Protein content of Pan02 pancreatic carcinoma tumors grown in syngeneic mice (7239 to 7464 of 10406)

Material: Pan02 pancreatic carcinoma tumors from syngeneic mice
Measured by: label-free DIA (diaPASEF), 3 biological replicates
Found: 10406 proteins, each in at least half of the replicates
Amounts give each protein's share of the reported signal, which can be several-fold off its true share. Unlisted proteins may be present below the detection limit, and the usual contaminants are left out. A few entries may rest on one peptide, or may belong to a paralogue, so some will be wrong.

Gene name	Accession	Description	Abundance (ppm)	Found in
Nr2f1	Q60632	COUP transcription factor 1	4.9	3/3
Golm2	Q6P2L7	Protein GOLM2	4.9	3/3
Rhoj	Q9ER71	Rho-related GTP-binding protein RhoJ	4.9	3/3
Utp11	Q9CZJ1	Probable U3 small nucleolar RNA-associated protein 11	4.9	3/3
Dnlz	Q9D113	DNL-type zinc finger protein	4.9	3/3
Hmces	Q8R1M0	Abasic site processing protein HMCES	4.9	3/3
Rnf185	Q91YT2	E3 ubiquitin-protein ligase RNF185	4.9	3/3
Mex3d	Q3UE17	RNA-binding protein MEX3D	4.9	3/3
Gabpb2	P81069	GA-binding protein subunit beta-2	4.9	3/3
Cks2	P56390	Cyclin-dependent kinases regulatory subunit 2	4.9	3/3
Mfsd11	Q8BJ51	UNC93-like protein MFSD11	4.9	3/3
Cep41	Q99NF3	Centrosomal protein of 41 kDa	4.9	3/3
Pithd1	Q8BWR2	PITH domain-containing protein 1	4.9	3/3
Fastkd5	Q7TMV3	FAST kinase domain-containing protein 5, mitochondrial	4.9	3/3
C1s2	Q8CFG8	Complement C1s-1 subcomponent	4.9	3/3
Sema3b	Q62177	Semaphorin-3B	4.9	3/3
Txnrd3	Q99MD6	Thioredoxin reductase 3	4.8	3/3
Scn5a	Q9JJV9	Sodium channel protein type 5 subunit alpha	4.8	3/3
Ankrd54	Q91WK7	Ankyrin repeat domain-containing protein 54	4.8	3/3
Prr14	Q7TPN9	Proline-rich protein 14	4.8	3/3
Arl14ep	Q8BIX3	ARL14 effector protein	4.8	3/3
Ttn	A2ASS6	Titin	4.8	3/3
Rflnb	Q5SVD0	Refilin-B	4.8	3/3
Dnajc30	P59041	DnaJ homolog subfamily C member 30, mitochondrial	4.8	3/3
Med8	Q9D7W5	Mediator of RNA polymerase II transcription subunit 8	4.8	3/3
Rtp4	Q9ER80	Receptor-transporting protein 4	4.8	3/3
Apobec1	P51908	C->U-editing enzyme APOBEC-1	4.8	3/3
Pigx	Q99LV7	GPI alpha-1,4-mannosyltransferase I, stabilizing subunit	4.8	3/3
Kirrel3	Q8BR86	Kin of IRRE-like protein 3	4.8	3/3
Msrb2	Q78J03	Methionine-R-sulfoxide reductase B2, mitochondrial	4.8	3/3
Depdc5	P61460	GATOR1 complex protein DEPDC5	4.8	3/3
Smtn	Q921U8	Smoothelin	4.8	3/3
Mertk	Q60805	Tyrosine-protein kinase Mer	4.8	3/3
Arsk	Q9D2L1	Arylsulfatase K	4.8	3/3
Zbtb45	Q52KG4	Zinc finger and BTB domain-containing protein 45	4.8	3/3
Pde7a	P70453	High affinity 3',5'-cyclic-AMP phosphodiesterase 7A	4.8	3/3
Bbs9	Q811G0	Protein PTHB1	4.8	3/3
Rhbdf1	Q6PIX5	Inactive rhomboid protein 1	4.8	3/3
Xpnpep2	B1AVD1	Xaa-Pro aminopeptidase 2	4.8	3/3
Cdca7l	Q922M5	Cell division cycle-associated 7-like protein	4.8	3/3
P18524	P18524	Ig heavy chain V region RF	4.8	2/3
Pcsk9	Q80W65	Proprotein convertase subtilisin/kexin type 9	4.8	3/3
Slc8a1	P70414	Sodium/calcium exchanger 1	4.8	3/3
Rrp36	Q3UFY0	Ribosomal RNA processing protein 36 homolog	4.8	3/3
Arhgef5	E9Q7D5	Rho guanine nucleotide exchange factor 5	4.8	3/3
Eeig2	Q8BQS4	EEIG family member 2	4.8	3/3
Ak5	Q920P5	Adenylate kinase isoenzyme 5	4.8	3/3
Chd1l	Q9CXF7	Chromodomain-helicase-DNA-binding protein 1-like	4.8	3/3
Snx16	Q8C080	Sorting nexin-16	4.8	3/3
Septin4	P28661	Septin-4	4.8	3/3
Tirap	Q99JY1	Toll/interleukin-1 receptor domain-containing adapter protein	4.8	3/3
Ganc	Q8BVW0	Neutral alpha-glucosidase C	4.8	3/3
Abhd11	Q8K4F5	sn-1-specific diacylglycerol lipase ABHD11	4.8	3/3
C2cd2	E9Q3C1	C2 domain-containing protein 2	4.8	3/3
Cramp1	Q6PG95	Protein cramped-like	4.8	3/3
Glb1l	Q8VC60	Beta-galactosidase-1-like protein	4.8	3/3
Slc2a6	Q3UDF0	Solute carrier family 2, facilitated glucose transporter member 6	4.8	3/3
Ptafr	Q62035	Platelet-activating factor receptor	4.8	3/3
Znf131	Q8K3J5	Zinc finger protein 131	4.8	3/3
Ccnc	Q62447	Cyclin-C	4.8	3/3
Pirb	P97484	Paired immunoglobulin-like receptor B	4.8	3/3
Pde3b	Q61409	cGMP-inhibited 3',5'-cyclic phosphodiesterase 3B	4.8	3/3
Hspbap1	Q8BK58	HSPB1-associated protein 1	4.8	3/3
Slc25a14	Q9Z2B2	Brain mitochondrial carrier protein 1	4.8	3/3
Tlk2	O55047	Serine/threonine-protein kinase tousled-like 2	4.8	3/3
Zfhx3	Q61329	Zinc finger homeobox protein 3	4.8	3/3
Mdm2	P23804	E3 ubiquitin-protein ligase Mdm2	4.8	3/3
Tspan13	Q9D8C2	Tetraspanin-13	4.8	3/3
Enpp7	Q3TIW9	Ectonucleotide pyrophosphatase/phosphodiesterase family member 7	4.8	3/3
Tbx3	P70324	T-box transcription factor TBX3	4.8	3/3
Zfp292	Q9Z2U2	Zinc finger protein 292	4.8	3/3
Gngt2	Q61017	Guanine nucleotide-binding protein G(I)/G(S)/G(O) subunit gamma-T2	4.7	3/3
Enc1	O35709	Ectoderm-neural cortex protein 1	4.7	3/3
Ubap1	Q8BH48	Ubiquitin-associated protein 1	4.7	3/3
Prpf40b	Q80W14	Pre-mRNA-processing factor 40 homolog B	4.7	3/3
Tuft1	O08970	Tuftelin	4.7	3/3
Armc5	Q5EBP3	Armadillo repeat-containing protein 5	4.7	3/3
Dnajc21	E9Q8D0	DnaJ homolog subfamily C member 21	4.7	3/3
Mup2	P11589	Major urinary protein 2	4.7	3/3
Rgl3	Q3UYI5	Ral guanine nucleotide dissociation stimulator-like 3	4.7	3/3
Dmtn	Q9WV69	Dematin	4.7	3/3
Edem2	Q8BJT9	ER degradation-enhancing alpha-mannosidase-like protein 2	4.7	3/3
Nudt22	Q9DD16	Uridine diphosphate glucose pyrophosphatase NUDT22	4.7	3/3
Rhd	Q8CF94	Blood group Rh(D) polypeptide	4.7	3/3
Cwf19l2	Q8BG79	CWF19-like protein 2	4.7	3/3
Tgif2	Q8C0Y1	Homeobox protein TGIF2	4.7	3/3
Irf8	P23611	Interferon regulatory factor 8	4.7	3/3
Nabp1	Q8BGW5	SOSS complex subunit B2	4.7	3/3
Etfbkmt	Q80ZM3	Electron transfer flavoprotein beta subunit lysine methyltransferase	4.7	3/3
Ccnb1	P24860	G2/mitotic-specific cyclin-B1	4.7	3/3
Ripk2	P58801	Receptor-interacting serine/threonine-protein kinase 2	4.7	3/3
Cdca8	Q8BHX3	Borealin	4.7	3/3
Tbc1d25	A1A5B6	TBC1 domain family member 25	4.7	3/3
Q9D937	Q9D937	Uncharacterized protein C11orf98 homolog	4.7	3/3
Pick1	Q62083	PRKCA-binding protein	4.7	3/3
Kank3	Q9Z1P7	KN motif and ankyrin repeat domain-containing protein 3	4.7	3/3
Nqo1	Q64669	NAD(P)H dehydrogenase [quinone] 1	4.7	3/3
Afg1l	Q3V384	AFG1-like ATPase	4.7	3/3
Caskin2	Q8VHK1	Caskin-2	4.7	3/3
Smim7	Q5RKS2	Small integral membrane protein 7	4.7	3/3
Clk2	O35491	Dual specificity protein kinase CLK2	4.7	3/3
Ankrd10	Q99LW0	Ankyrin repeat domain-containing protein 10	4.7	3/3
Klhl20	Q8VCK5	Kelch-like protein 20	4.7	3/3
Cep89	Q9CZX2	Centrosomal protein of 89 kDa	4.7	3/3
Sgcb	P82349	Beta-sarcoglycan	4.7	3/3
Slc16a10	Q3U9N9	Monocarboxylate transporter 10	4.7	3/3
Hydin	Q80W93	Hydrocephalus-inducing protein	4.7	3/3
Rhoh	Q9D3G9	Rho-related GTP-binding protein RhoH	4.7	3/3
Orai1	Q8BWG9	Calcium release-activated calcium channel protein 1	4.7	3/3
Ubap2	Q91VX2	Ubiquitin-associated protein 2	4.7	3/3
Carmil2	Q3V3V9	Capping protein, Arp2/3 and myosin-I linker protein 2	4.7	3/3
Pde4a	O89084	3',5'-cyclic-AMP phosphodiesterase 4A	4.7	3/3
Rad51c	Q924H5	DNA repair protein RAD51 homolog 3	4.6	3/3
Yju2	Q9D6J3	Splicing factor YJU2	4.6	3/3
Adgra3	Q7TT36	Adhesion G protein-coupled receptor A3	4.6	2/3
Sirt4	Q8R216	NAD-dependent protein lipoamidase sirtuin-4, mitochondrial	4.6	3/3
Tcf25	Q8R3L2	Ribosome quality control complex subunit TCF25	4.6	3/3
Tnks	Q6PFX9	Poly [ADP-ribose] polymerase tankyrase-1	4.6	3/3
Casq2	O09161	Calsequestrin-2	4.6	3/3
Pmf1	Q9CPV5	Polyamine-modulated factor 1	4.6	3/3
Tab2	Q99K90	TGF-beta-activated kinase 1 and MAP3K7-binding protein 2	4.6	3/3
Fbxo11	Q7TPD1	F-box only protein 11	4.6	3/3
Tmem62	Q8BXJ9	Transmembrane protein 62	4.6	3/3
Ttc9	Q3V038	Tetratricopeptide repeat protein 9A	4.6	3/3
Ceacam1	P31809	Cell adhesion molecule CEACAM1	4.6	3/3
Arid4b	A2CG63	AT-rich interactive domain-containing protein 4B	4.6	3/3
Snx10	Q9CWT3	Sorting nexin-10	4.6	3/3
Brdt	Q91Y44	Bromodomain testis-specific protein	4.6	2/3
Plekhg3	Q4VAC9	Pleckstrin homology domain-containing family G member 3	4.6	3/3
Tfap2a	P34056	Transcription factor AP-2-alpha	4.6	3/3
Recql	Q9Z129	ATP-dependent DNA helicase Q1	4.6	3/3
Srpx2	Q8R054	Sushi repeat-containing protein SRPX2	4.6	3/3
Ssh1	Q76I79	Protein phosphatase Slingshot homolog 1	4.6	3/3
Scnm1	Q8K136	Sodium channel modifier 1	4.6	3/3
Msl2	Q69ZF8	E3 ubiquitin-protein ligase MSL2	4.6	3/3
Whr1	Q9JHN8	Winged helix repair factor 1	4.6	3/3
Mgme1	Q9CXC3	Mitochondrial genome maintenance exonuclease 1	4.6	3/3
Cldn5	O54942	Claudin-5	4.6	3/3
Stxbp4	Q9WV89	Syntaxin-binding protein 4	4.6	3/3
Cfap298	Q8BL95	Cilia- and flagella-associated protein 298	4.6	3/3
Cmtm4	Q8CJ61	CKLF-like MARVEL transmembrane domain-containing protein 4	4.6	3/3
Q3U6N9	Q3U6N9	UPF0488 protein C8orf33 homolog	4.6	3/3
Frk	Q922K9	Tyrosine-protein kinase FRK	4.6	3/3
Dtx2	Q8R3P2	Probable E3 ubiquitin-protein ligase DTX2	4.6	3/3
Pus3	Q9JI38	tRNA pseudouridine(38/39) synthase	4.6	3/3
Ska2	Q9CR46	SKA complex subunit 2	4.6	3/3
Pik3cb	Q8BTI9	Phosphatidylinositol 4,5-bisphosphate 3-kinase catalytic subunit beta isoform	4.6	3/3
Zdhhc7	Q91WU6	Palmitoyltransferase ZDHHC7	4.6	3/3
Cdc42se1	Q8BHL7	CDC42 small effector protein 1	4.6	3/3
Birc2	Q62210	Baculoviral IAP repeat-containing protein 2	4.6	3/3
Trpc4ap	Q9JLV2	Short transient receptor potential channel 4-associated protein	4.6	3/3
Faap100	A2ACJ2	Fanconi anemia core complex-associated protein 100	4.6	3/3
Adat3	Q6PAT0	Probable inactive tRNA-specific adenosine deaminase-like protein 3	4.6	3/3
Abca3	Q8R420	Phospholipid-transporting ATPase ABCA3	4.6	3/3
B4galt3	Q91YY2	Beta-1,4-galactosyltransferase 3	4.6	3/3
Fau	P62862	Ubiquitin-like FUBI-ribosomal protein eS30 fusion protein	4.6	3/3
Jam3	Q9D8B7	Junctional adhesion molecule C	4.6	3/3
Utp14a	Q640M1	U3 small nucleolar RNA-associated protein 14 homolog A	4.6	3/3
Plk2	P53351	Serine/threonine-protein kinase PLK2	4.5	2/3
Szt2	A2A9C3	KICSTOR complex protein SZT2	4.5	3/3
Prodh	Q9WU79	Proline dehydrogenase 1, mitochondrial	4.5	3/3
H3-5	P02301	Histone H3.3C	4.5	2/3
Gstm4	Q8R5I6	Glutathione S-transferase Mu 4	4.5	3/3
St14	P56677	Suppressor of tumorigenicity 14 protein homolog	4.5	3/3
Castor2	Q8CAB8	Cytosolic arginine sensor for mTORC1 subunit 2	4.5	3/3
Abcg1	Q64343	ATP-binding cassette sub-family G member 1	4.5	3/3
Eloa	Q8CB77	Elongin-A	4.5	3/3
Borcs8	Q9D6Y4	BLOC-1-related complex subunit 8	4.5	3/3
Trit1	Q80UN9	tRNA dimethylallyltransferase	4.5	3/3
Sh3bp5l	Q99LH9	SH3 domain-binding protein 5-like	4.5	3/3
Kif22	Q3V300	Kinesin-like protein KIF22	4.5	3/3
Ackr3	P56485	Atypical chemokine receptor 3	4.5	3/3
Kif13a	Q9EQW7	Kinesin-like protein KIF13A	4.5	3/3
Gp1ba	O35930	Platelet glycoprotein Ib alpha chain	4.5	3/3
Coa8	Q9CQW7	Cytochrome c oxidase assembly factor 8	4.5	3/3
Cd5	P13379	T-cell surface glycoprotein CD5	4.5	3/3
Csrp3	P50462	Cysteine and glycine-rich protein 3	4.5	3/3
Hspb2	Q99PR8	Heat shock protein beta-2	4.5	3/3
Wrap53	Q8VC51	Telomerase Cajal body protein 1	4.5	3/3
Mob3b	Q8VE04	MOB kinase activator 3B	4.5	3/3
Nom1	Q3UFM5	Nucleolar MIF4G domain-containing protein 1	4.5	3/3
Ehbp1	Q69ZW3	EH domain-binding protein 1	4.5	3/3
Qser1	A0A338P6K9	Glutamine and serine-rich protein 1	4.5	3/3
Ireb2	Q811J3	Iron-responsive element-binding protein 2	4.5	3/3
Rapgef2	Q8CHG7	Rap guanine nucleotide exchange factor 2	4.5	3/3
Lix1l	Q8BQ89	LIX1-like protein	4.5	3/3
Phf1	Q9Z1B8	PHD finger protein 1	4.5	3/3
Zfyve16	Q80U44	Zinc finger FYVE domain-containing protein 16	4.5	3/3
Sh3rf3	Q8C120	E3 ubiquitin-protein ligase SH3RF3	4.5	3/3
Hexd	Q3U4H6	Hexosaminidase D	4.5	3/3
Haus2	Q9CQS9	HAUS augmin-like complex subunit 2	4.5	3/3
Orc3	Q9JK30	Origin recognition complex subunit 3	4.5	3/3
Iqcb1	Q8BP00	IQ calmodulin-binding motif-containing protein 1	4.5	3/3
Rif1	Q6PR54	Telomere-associated protein RIF1	4.5	3/3
Ehhadh	Q9DBM2	Peroxisomal bifunctional enzyme	4.5	3/3
Ptpn7	Q8BUM3	Tyrosine-protein phosphatase non-receptor type 7	4.5	3/3
Elovl1	Q9JLJ5	Very long chain fatty acid elongase 1	4.5	3/3
Sufu	Q9Z0P7	Suppressor of fused homolog	4.5	3/3
Olfm4	Q3UZZ4	Olfactomedin-4	4.5	3/3
Pcgf2	P23798	Polycomb group RING finger protein 2	4.5	3/3
S100a1	P56565	Protein S100-A1	4.5	3/3
Pnpla2	Q8BJ56	Patatin-like phospholipase domain-containing protein 2	4.5	3/3
Abcb1a	P21447	ATP-dependent translocase ABCB1	4.4	3/3
Phf12	Q5SPL2	PHD finger protein 12	4.4	3/3
Prkag2	Q91WG5	5'-AMP-activated protein kinase subunit gamma-2	4.4	3/3
Nfatc3	P97305	Nuclear factor of activated T-cells, cytoplasmic 3	4.4	3/3
Pagr1a	Q99L02	PAXIP1-associated glutamate-rich protein 1A	4.4	3/3
Scaf1	Q5U4C3	Splicing factor, arginine/serine-rich 19	4.4	3/3
Tbc1d2	B1AVH7	TBC1 domain family member 2A	4.4	3/3
Fuom	Q8R2K1	Fucose mutarotase	4.4	3/3
Hs3st2	Q673U1	Heparan sulfate glucosamine 3-O-sulfotransferase 2	4.4	2/3
Lin9	Q8C735	Protein lin-9 homolog	4.4	3/3
Cirop	A0A286YEC0	Ciliated left-right organizer metallopeptidase	4.4	2/3
Pan2	Q8BGF7	PAN2-PAN3 deadenylation complex catalytic subunit Pan2	4.4	3/3
Ttc8	Q8VD72	Tetratricopeptide repeat protein 8	4.4	3/3
Hpdl	Q8K248	4-hydroxyphenylpyruvate dioxygenase-like protein	4.4	2/3
Ear1	P97426	Eosinophil cationic protein 1	4.4	3/3
Cry1	P97784	Cryptochrome-1	4.4	3/3
Per1	O35973	Period circadian protein homolog 1	4.4	3/3
Hexim1	Q8R409	Protein HEXIM1	4.4	3/3
B1ARW8	B1ARW8	Uncharacterized protein C1orf122 homolog	4.4	3/3
Lyst	P97412	Lysosomal-trafficking regulator	4.4	3/3
Rdh12	Q8BYK4	Retinol dehydrogenase 12	4.4	3/3
Armc9	Q9D2I5	LisH domain-containing protein ARMC9	4.4	3/3
Asf1b	Q9DAP7	Histone chaperone ASF1B	4.4	3/3
Ddx59	Q9DBN9	Probable ATP-dependent RNA helicase DDX59	4.4	3/3